Title: bcap31 – Endoplasmic reticulum transmembrane protein in Danio rerio

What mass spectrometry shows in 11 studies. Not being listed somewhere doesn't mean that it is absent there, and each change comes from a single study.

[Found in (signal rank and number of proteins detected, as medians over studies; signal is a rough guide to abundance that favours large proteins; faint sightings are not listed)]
liver [no. 520 of 3000 (2 studies, 480 to 550)]
atrium [no. 740 of 5300 (1 study)]
sperm [no. 900 of 4700 (1 study)]
ventricle [no. 1000 of 5000 (1 study)]
eye [no. 810 of 2700 (1 study)]
embryo [no. 700 of 1500 (1 study)]
PAC2 cells [no. 1600 of 6400 (1 study)]
testis [no. 660 of 1100 (1 study)]
larva [no. 1300 of 3700 (2 studies, 550 to 2000)]
endothelial cells [no. 980 of 2000 (1 study)]
larval trunk [no. 1700 of 5700 (1 study)]